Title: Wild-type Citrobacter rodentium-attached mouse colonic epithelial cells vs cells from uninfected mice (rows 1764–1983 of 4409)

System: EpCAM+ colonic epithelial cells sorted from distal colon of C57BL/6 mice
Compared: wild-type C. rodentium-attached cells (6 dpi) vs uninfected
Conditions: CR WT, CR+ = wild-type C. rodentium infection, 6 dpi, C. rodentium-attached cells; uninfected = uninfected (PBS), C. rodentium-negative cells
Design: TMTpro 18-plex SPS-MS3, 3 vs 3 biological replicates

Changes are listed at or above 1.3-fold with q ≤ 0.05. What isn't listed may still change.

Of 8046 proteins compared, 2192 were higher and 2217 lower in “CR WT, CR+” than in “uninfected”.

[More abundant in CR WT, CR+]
gene name	protein id	description	organism	fold	replicates agreeing
fur	D2TNJ5	Ferric uptake regulation protein	Citrobacter rodentium	6.9-fold	3/3
ROD_15291	D2TIG6	Creatininase	Citrobacter rodentium	6.9-fold	3/3
ROD_23891	D2TT76	Putative lipoprotein	Citrobacter rodentium	6.9-fold	3/3
thyA	D2TIP7	Thymidylate synthase	Citrobacter rodentium	6.8-fold	3/3
Adgrf1	Q8VEC3	Adhesion G-protein coupled receptor F1	Mus musculus	6.8-fold	3/3
nleH	D2TRX7	T3SS effector protein NleH	Citrobacter rodentium	6.8-fold	3/3
Nos2	P29477	Nitric oxide synthase, inducible	Mus musculus	6.8-fold	3/3
ROD_08221	D2TQD3	ABC transporter ATP-binding protein	Citrobacter rodentium	6.7-fold	3/3
putA	D2TT30	Bifunctional protein PutA	Citrobacter rodentium	6.7-fold	3/3
pncB	D2TS68	Nicotinate phosphoribosyltransferase	Citrobacter rodentium	6.7-fold	3/3
rdoA	D2TUY0	Stress response kinase A	Citrobacter rodentium	6.6-fold	3/3
gloB	D2TIZ5	Hydroxyacylglutathione hydrolase	Citrobacter rodentium	6.6-fold	3/3
cbl	D2TPK0	LysR-family transcriptional regulator	Citrobacter rodentium	6.6-fold	3/3
tgt	D2TKZ2	Queuine tRNA-ribosyltransferase	Citrobacter rodentium	6.6-fold	3/3
pstB	D2THB4	Phosphate ABC transporter, ATP-binding protein	Citrobacter rodentium	6.6-fold	3/3
hscA	D2TTY2	Chaperone protein HscA	Citrobacter rodentium	6.5-fold	3/3
lolB	D2TLY2	Outer-membrane lipoprotein LolB	Citrobacter rodentium	6.5-fold	3/3
mukF	D2TS58	Chromosome partition protein MukF	Citrobacter rodentium	6.5-fold	3/3
ROD_00041	D2TGI1	UPF0246 protein ROD_00041	Citrobacter rodentium	6.4-fold	3/3
ROD_14211	D2THJ0	Putative aldo/keto reductase	Citrobacter rodentium	6.4-fold	3/3
Hmgcr	Q01237	3-hydroxy-3-methylglutaryl-coenzyme A reductase	Mus musculus	6.4-fold	3/3
nuoA	D2TH27	NADH-quinone oxidoreductase subunit A	Citrobacter rodentium	6.4-fold	3/3
Clca4a	Q6Q473	Calcium-activated chloride channel regulator 4A	Mus musculus	6.4-fold	3/3
ROD_32991	D2TN73	Cytoplasmic protein	Citrobacter rodentium	6.4-fold	3/3
kdgK	D2TKM0	2-dehydro-3-deoxygluconokinase	Citrobacter rodentium	6.4-fold	3/3
cysC	D2TKL6	Adenylyl-sulfate kinase	Citrobacter rodentium	6.4-fold	3/3
ROD_42181	D2TJR7	YibL family ribosome-associated protein	Citrobacter rodentium	6.4-fold	3/3
ROD_25261	D2TU37	Putative RNA methyltransferase	Citrobacter rodentium	6.4-fold	3/3
hflX	D2TN10	GTPase HflX	Citrobacter rodentium	6.3-fold	3/3
Fyb2	A2A995	FYN-binding protein 2	Mus musculus	6.3-fold	2/2
entF	D2TMM6	Enterobactin synthetase component F	Citrobacter rodentium	6.3-fold	3/3
glpQ	D2TGZ0	Glycerophosphoryl diester phosphodiesterase	Citrobacter rodentium	6.3-fold	3/3
glyQ	D2TJU5	Glycine--tRNA ligase alpha subunit	Citrobacter rodentium	6.3-fold	3/3
ppx	D2TTC9	Exopolyphosphatase	Citrobacter rodentium	6.3-fold	3/3
trmU	D2TUD3	tRNA-specific 2-thiouridylase MnmA	Citrobacter rodentium	6.2-fold	3/3
Slpi	P97430	Antileukoproteinase	Mus musculus	6.2-fold	3/3
fdx	D2TTY1	2Fe-2S ferredoxin	Citrobacter rodentium	6.2-fold	3/3
espM2	D2TI21	Putative T3SS effector protein EspM2	Citrobacter rodentium	6.2-fold	3/3
icc	D2TRM9	3',5'-cyclic adenosine monophosphate phosphodiesterase CpdA	Citrobacter rodentium	6.2-fold	3/3
nrdB	D2TSD6	ribonucleoside-diphosphate reductase	Citrobacter rodentium	6.2-fold	3/3
Il18bp	Q9Z0M9	Interleukin-18-binding protein	Mus musculus	6.2-fold	3/3
cyoB	D2TL25	Cytochrome bo(3) ubiquinol oxidase subunit 1	Citrobacter rodentium	6.2-fold	3/3
smpB	D2TUP3	SsrA-binding protein	Citrobacter rodentium	6.1-fold	2/2
Ly6c1	P0CW02	Lymphocyte antigen 6C1	Mus musculus	6.1-fold	3/3
macA	D2TR77	Macrolide-specific efflux protein	Citrobacter rodentium	6.1-fold	3/3
ROD_23081	D2TRK9	ABC transporter, substrate-binding protein	Citrobacter rodentium	6.1-fold	3/3
ribA	D2TL33	GTP cyclohydrolase-2	Citrobacter rodentium	6.1-fold	3/3
Hmox1	P14901	Heme oxygenase 1	Mus musculus	6.1-fold	3/3
rplR	D2TN83	50S ribosomal protein L18	Citrobacter rodentium	6-fold	3/3
rsfS	D2TNG1	Ribosomal silencing factor RsfS	Citrobacter rodentium	6-fold	3/3
Tgm2	P21981	Protein-glutamine gamma-glutamyltransferase 2	Mus musculus	6-fold	3/3
argA	D2TIN8	Amino-acid acetyltransferase	Citrobacter rodentium	6-fold	3/3
dnaE	D2TI71	DNA polymerase III subunit alpha	Citrobacter rodentium	5.9-fold	3/3
Cebpb	P28033	CCAAT/enhancer-binding protein beta	Mus musculus	5.9-fold	3/3
wzzB	D2TQI2	Chain length determinant protein	Citrobacter rodentium	5.9-fold	3/3
pgm	D2TNK0	phosphoglucomutase (alpha-D-glucose-1,6-bisphosphate-dependent)	Citrobacter rodentium	5.9-fold	3/3
ROD_03761	D2TK28	Putative transcriptional regulator	Citrobacter rodentium	5.9-fold	3/3
Iigp1	Q9QZ85	Interferon-inducible GTPase 1	Mus musculus	5.9-fold	3/3
ROD_41611	D2TIU8	Putative exported protein	Citrobacter rodentium	5.9-fold	3/3
ROD_12691	D2TUI0	Putative serine protein kinase	Citrobacter rodentium	5.9-fold	3/3
artP	D2TR63	Arginine ABC transporter, ATP-binding protein	Citrobacter rodentium	5.8-fold	3/3
fdhE	D2TUA5	Protein FdhE homolog	Citrobacter rodentium	5.8-fold	3/3
tesB	D2TLT0	Acyl-CoA thioesterase II	Citrobacter rodentium	5.8-fold	3/3
oppB	D2TL72	Oligopeptide ABC transporter, permease protein	Citrobacter rodentium	5.8-fold	3/3
hisH	D2TQH8	Imidazole glycerol phosphate synthase subunit HisH	Citrobacter rodentium	5.8-fold	3/3
pfkB	D2TGT3	Phosphofructokinase	Citrobacter rodentium	5.8-fold	3/3
rfbA	D2TQJ2	Glucose-1-phosphate thymidylyltransferase	Citrobacter rodentium	5.7-fold	3/3
dkgA	D2TQY0	2,5-diketo-D-gluconic acid reductase A	Citrobacter rodentium	5.7-fold	3/3
ROD_45461	D2TNB2	Putative ABC transporter, substrate-binding protein	Citrobacter rodentium	5.7-fold	3/3
oppD	D2TL70	Oligopeptide ABC transporter, ATP-binding protein	Citrobacter rodentium	5.6-fold	3/3
sohB	D2TL42	Probable protease	Citrobacter rodentium	5.6-fold	3/3
hisS	D2TTE1	Histidine--tRNA ligase	Citrobacter rodentium	5.6-fold	3/3
xylA	D2TJU0	Xylose isomerase	Citrobacter rodentium	5.6-fold	3/3
potA	D2TUC4	Spermidine/putrescine import ATP-binding protein PotA	Citrobacter rodentium	5.6-fold	2/2
kdpD	D2TNK5	histidine kinase	Citrobacter rodentium	5.5-fold	3/3
glgP	D2TLL2	Alpha-1,4 glucan phosphorylase	Citrobacter rodentium	5.5-fold	3/3
ROD_40291	D2THW5	Putative phosphatase	Citrobacter rodentium	5.5-fold	3/3
hslV	D2TU52	ATP-dependent protease subunit HslV	Citrobacter rodentium	5.5-fold	3/3
glnB	D2TU07	Nitrogen regulatory protein p-II	Citrobacter rodentium	5.4-fold	3/3
hflD	D2TUD2	High frequency lysogenization protein HflD homolog	Citrobacter rodentium	5.4-fold	3/3
katG	D2TTK4	Catalase-peroxidase	Citrobacter rodentium	5.4-fold	3/3
sppA	D2TUK1	Protease 4	Citrobacter rodentium	5.4-fold	3/3
Abca1	P41233	Phospholipid-transporting ATPase ABCA1	Mus musculus	5.4-fold	3/3
Dhrs9	Q58NB6	Dehydrogenase/reductase SDR family member 9	Mus musculus	5.4-fold	3/3
Sting1	Q3TBT3	Stimulator of interferon genes protein	Mus musculus	5.4-fold	3/3
fdoH	D2TUA3	Formate dehydrogenase iron-sulfur subunit	Citrobacter rodentium	5.3-fold	3/3
dos	D2TII4	Heme-regulated cyclic AMP phosphodiesterase (Direct oxygen sensor protein)	Citrobacter rodentium	5.2-fold	3/3
plsB	D2TSL9	Glycerol-3-phosphate acyltransferase	Citrobacter rodentium	5.2-fold	3/3
amn	D2TPM8	AMP nucleosidase	Citrobacter rodentium	5.2-fold	3/3
araA	D2TGG8	L-arabinose isomerase	Citrobacter rodentium	5.1-fold	3/3
escN	D2TKF5	protein-secreting ATPase	Citrobacter rodentium	5.1-fold	3/3
Prss2	P07146	Anionic trypsin-2	Mus musculus	5.1-fold	3/3
trpB	D2TL52	Tryptophan synthase beta chain	Citrobacter rodentium	5.1-fold	3/3
ROD_08061	D2TQB7	Putative exported protein	Citrobacter rodentium	5-fold	3/3
Pglyrp1	O88593	Peptidoglycan recognition protein 1	Mus musculus	5-fold	3/3
Slc3a1	Q91WV7	Amino acid transporter heavy chain SLC3A1	Mus musculus	4.9-fold	3/3
ROD_43861	D2TLK1	Putative oxidoreductase	Citrobacter rodentium	4.9-fold	3/3
glgC	D2TLL0	Glucose-1-phosphate adenylyltransferase	Citrobacter rodentium	4.9-fold	2/2
ROD_33061	D2TN80	Oxo-acid lyase	Citrobacter rodentium	4.9-fold	3/3
ROD_14871	D2TIC4	GntR-family transcriptional regulator	Citrobacter rodentium	4.8-fold	3/3
ansB	D2TSY1	L-asparaginase 2	Citrobacter rodentium	4.8-fold	3/3
ROD_19081	D2TMV6	Putative isochorismatase	Citrobacter rodentium	4.8-fold	3/3
galF	D2TQJ5	UTP--glucose-1-phosphate uridylyltransferase	Citrobacter rodentium	4.8-fold	3/3
Ngp	O08692	Neutrophilic granule protein	Mus musculus	4.7-fold	3/3
iciA	D2TS01	HTH-type transcriptional regulator ArgP	Citrobacter rodentium	4.7-fold	3/3
Slc10a2	P70172	Ileal sodium/bile acid cotransporter	Mus musculus	4.7-fold	3/3
torY	D2TQ95	Cytochrome c-type protein	Citrobacter rodentium	4.7-fold	3/3
ROD_p1251	D2TV46	Putative serine protease autotransporter	Citrobacter rodentium	4.6-fold	3/3
mfd	D2TTV2	Transcription-repair-coupling factor	Citrobacter rodentium	4.5-fold	3/3
Tgtp2	Q3T9E4	T-cell-specific guanine nucleotide triphosphate-binding protein 2	Mus musculus	4.5-fold	3/3

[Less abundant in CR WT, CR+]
gene	accession	protein name	fold	replicates agreeing
Ei24	Q61070	Etoposide-induced protein 2.4	1.8-fold	3/3
Map4k4	P97820	Mitogen-activated protein kinase kinase kinase kinase 4	1.8-fold	3/3
Slc25a36	Q922G0	Solute carrier family 25 member 36	1.8-fold	3/3
Pcbd2	Q9CZL5	Pterin-4-alpha-carbinolamine dehydratase 2	1.8-fold	3/3
Gba2	Q69ZF3	Non-lysosomal glucosylceramidase	1.8-fold	3/3
Cables1	Q9ESJ1	CDK5 and ABL1 enzyme substrate 1	1.8-fold	3/3
Ano10	Q8BH79	Anoctamin-10	1.8-fold	3/3
Vasp	P70460	Vasodilator-stimulated phosphoprotein	1.8-fold	3/3
Rmdn2	Q8BSE0	Regulator of microtubule dynamics protein 2	1.8-fold	3/3
Vipas39	Q8BGQ1	Spermatogenesis-defective protein 39 homolog	1.8-fold	3/3
Phf1	Q9Z1B8	PHD finger protein 1	1.8-fold	3/3
Actr2	P61161	Actin-related protein 2	1.8-fold	3/3
Spart	Q8R1X6	Spartin	1.8-fold	3/3
Mtarc2	Q922Q1	Mitochondrial amidoxime reducing component 2	1.8-fold	3/3
Bcl10	Q9Z0H7	B-cell lymphoma/leukemia 10	1.8-fold	3/3
Pfkp	Q9WUA3	ATP-dependent 6-phosphofructokinase, platelet type	1.8-fold	3/3
Gpx2	Q9JHC0	Glutathione peroxidase 2	1.8-fold	3/3
Tuft1	O08970	Tuftelin	1.8-fold	3/3
Akt2	Q60823	RAC-beta serine/threonine-protein kinase	1.8-fold	3/3
Pyroxd2	Q3U4I7	Pyridine nucleotide-disulfide oxidoreductase domain-containing protein 2	1.8-fold	3/3
Ppia	P17742	Peptidyl-prolyl cis-trans isomerase A	1.8-fold	3/3
Ndufv3	Q8BK30	NADH dehydrogenase [ubiquinone] flavoprotein 3, mitochondrial	1.8-fold	3/3
Nceh1	Q8BLF1	Neutral cholesterol ester hydrolase 1	1.8-fold	3/3
Tlcd1	Q99JT6	TLC domain-containing protein 1	1.8-fold	3/3
Arpc5	Q9CPW4	Actin-related protein 2/3 complex subunit 5	1.8-fold	3/3
Map4k5	Q8BPM2	Mitogen-activated protein kinase kinase kinase kinase 5	1.8-fold	3/3
Rbck1	Q9WUB0	RanBP-type and C3HC4-type zinc finger-containing protein 1	1.8-fold	3/3
Dnmbp	Q6TXD4	Dynamin-binding protein	1.8-fold	3/3
Ptpn13	Q64512	Tyrosine-protein phosphatase non-receptor type 13	1.8-fold	3/3
Mtch2	Q791V5	Mitochondrial carrier homolog 2	1.8-fold	3/3
Gdap2	Q9DBL2	Ganglioside-induced differentiation-associated protein 2	1.8-fold	3/3
Tardbp	Q921F2	TAR DNA-binding protein 43	1.8-fold	3/3
Arhgap17	Q3UIA2	Rho GTPase-activating protein 17	1.8-fold	3/3
Capn2	O08529	Calpain-2 catalytic subunit	1.8-fold	3/3
Eya3	P97480	Protein phosphatase EYA3	1.8-fold	3/3
Parp3	Q3ULW8	Protein mono-ADP-ribosyltransferase PARP3	1.8-fold	3/3
Mapk1	P63085	Mitogen-activated protein kinase 1	1.8-fold	3/3
Tbc1d7	Q9D0K0	TBC1 domain family member 7	1.8-fold	3/3
Xrcc6	P23475	X-ray repair cross-complementing protein 6	1.8-fold	3/3
Hadha	Q8BMS1	Trifunctional enzyme subunit alpha, mitochondrial	1.8-fold	3/3
Adh5	P28474	Alcohol dehydrogenase class-3	1.8-fold	3/3
Commd10	Q8JZY2	COMM domain-containing protein 10	1.8-fold	3/3
Prkar2a	P12367	cAMP-dependent protein kinase type II-alpha regulatory subunit	1.8-fold	3/3
Ppa2	Q91VM9	Inorganic pyrophosphatase 2, mitochondrial	1.8-fold	3/3
Aldh2	P47738	Aldehyde dehydrogenase, mitochondrial	1.8-fold	3/3
Ydjc	Q14BV6	Carbohydrate deacetylase	1.8-fold	3/3
Slc25a23	Q6GQS1	Mitochondrial adenyl nucleotide antiporter SLC25A23	1.8-fold	3/3
Chchd3	Q9CRB9	MICOS complex subunit Mic19	1.8-fold	3/3
Dhrs7b	Q99J47	Dehydrogenase/reductase SDR family member 7B	1.8-fold	3/3
Gatd3	Q9D172	Glutamine amidotransferase-like class 1 domain-containing protein 3, mitochondrial	1.8-fold	3/3
Tent5a	D3Z5S8	Terminal nucleotidyltransferase 5A	1.8-fold	3/3
Aco2	Q99KI0	Aconitate hydratase, mitochondrial	1.8-fold	3/3
Cs	Q9CZU6	Citrate synthase, mitochondrial	1.8-fold	3/3
Spata13	Q5DU57	Spermatogenesis-associated protein 13	1.8-fold	3/3
Atpaf1	Q811I0	ATP synthase mitochondrial F1 complex assembly factor 1	1.8-fold	3/3
Casp7	P97864	Caspase-7	1.8-fold	3/3
Gltp	Q9JL62	Glycolipid transfer protein	1.8-fold	3/3
Pick1	Q62083	PRKCA-binding protein	1.8-fold	3/3
Psme1	P97371	Proteasome activator complex subunit 1	1.8-fold	3/3
Nmes1	Q810Q5	Normal mucosa of esophagus-specific gene 1 protein	1.8-fold	3/3
Anxa2	P07356	Annexin A2	1.8-fold	3/3
Neu3	Q9JMH7	Sialidase-3	1.8-fold	3/3
Mtch1	Q791T5	Mitochondrial carrier homolog 1	1.8-fold	3/3
Apoo	Q9DCZ4	MICOS complex subunit Mic26	1.8-fold	3/3
Atg7	Q9D906	Ubiquitin-like modifier-activating enzyme ATG7	1.8-fold	3/3
Bloc1s2	Q9CWG9	Biogenesis of lysosome-related organelles complex 1 subunit 2	1.8-fold	3/3
Nap1l4	Q78ZA7	Nucleosome assembly protein 1-like 4	1.8-fold	3/3
Chuk	Q60680	Inhibitor of nuclear factor kappa-B kinase subunit alpha	1.8-fold	3/3
Pstk	Q8BP74	L-seryl-tRNA(Sec) kinase	1.8-fold	3/3
Tpd52l2	Q9CYZ2	Tumor protein D54	1.8-fold	3/3
Lpp	Q8BFW7	Lipoma-preferred partner homolog	1.8-fold	3/3
Coq8a	Q60936	Atypical kinase COQ8A, mitochondrial	1.8-fold	3/3
Mpst	Q99J99	3-mercaptopyruvate sulfurtransferase	1.8-fold	3/3
Ifi30	Q9ESY9	Gamma-interferon-inducible lysosomal thiol reductase	1.8-fold	3/3
Aldh7a1	Q9DBF1	Alpha-aminoadipic semialdehyde dehydrogenase	1.8-fold	3/3
Ube2v1	Q9CZY3	Ubiquitin-conjugating enzyme E2 variant 1	1.8-fold	3/3
Chmp2b	Q8BJF9	Charged multivesicular body protein 2b	1.8-fold	3/3
Ccser1	Q8C0C4	Serine-rich coiled-coil domain-containing protein 1	1.8-fold	3/3
Ppm1a	P49443	Protein phosphatase 1A	1.8-fold	3/3
Slc25a45	Q8CFJ7	Solute carrier family 25 member 45	1.8-fold	3/3
Cblb	Q3TTA7	E3 ubiquitin-protein ligase CBL-B	1.8-fold	3/3
Tmem102	Q3UPR7	Transmembrane protein 102	1.8-fold	3/3
Stk38	Q91VJ4	Serine/threonine-protein kinase 38	1.8-fold	3/3
Rps6ka1	P18653	Ribosomal protein S6 kinase alpha-1	1.8-fold	3/3
Wdr24	Q8CFJ9	GATOR2 complex protein WDR24	1.8-fold	3/3
Tanc2	A2A690	Protein TANC2	1.8-fold	3/3
Tbca	P48428	Tubulin-specific chaperone A	1.8-fold	3/3
Zmiz1	Q6P1E1	Zinc finger MIZ domain-containing protein 1	1.8-fold	3/3
Commd8	Q9CZG3	COMM domain-containing protein 8	1.8-fold	3/3
Peak1	Q69Z38	Inactive tyrosine-protein kinase PEAK1	1.8-fold	3/3
Ctif	Q6PEE2	CBP80/20-dependent translation initiation factor	1.8-fold	3/3
Sh3bgrl2	Q8BG73	SH3 domain-binding glutamic acid-rich-like protein 2	1.8-fold	3/3
Chpt1	Q8C025	Cholinephosphotransferase 1	1.8-fold	3/3
Mib1	Q80SY4	E3 ubiquitin-protein ligase MIB1	1.8-fold	3/3
Mtmr9	Q9Z2D0	Myotubularin-related protein 9	1.8-fold	3/3
Wasf2	Q8BH43	Actin-binding protein WASF2	1.8-fold	3/3
Sarnp	Q9D1J3	SAP domain-containing ribonucleoprotein	1.8-fold	3/3
Ctsa	P16675	Lysosomal protective protein	1.8-fold	3/3
Ccdc22	Q9JIG7	Coiled-coil domain-containing protein 22	1.8-fold	3/3
Mink1	Q9JM52	Misshapen-like kinase 1	1.8-fold	3/3
Arhgap26	Q6ZQ82	Rho GTPase-activating protein 26	1.8-fold	3/3
Bltp3b	A2RSJ4	Bridge-like lipid transfer protein family member 3B	1.8-fold	3/3
Nubp2	Q9R061	Cytosolic Fe-S cluster assembly factor NUBP2	1.8-fold	3/3
Herc4	Q6PAV2	Probable E3 ubiquitin-protein ligase HERC4	1.8-fold	3/3
Mapkapk3	Q3UMW7	MAP kinase-activated protein kinase 3	1.8-fold	3/3
Pomp	Q9CQT5	Proteasome maturation protein	1.8-fold	3/3
Sirt5	Q8K2C6	NAD-dependent protein deacylase sirtuin-5, mitochondrial	1.8-fold	3/3
Hadhb	Q99JY0	Trifunctional enzyme subunit beta, mitochondrial	1.8-fold	3/3
Agpat5	Q9D1E8	1-acyl-sn-glycerol-3-phosphate acyltransferase epsilon	1.8-fold	3/3
Prkcz	Q02956	Protein kinase C zeta type	1.8-fold	3/3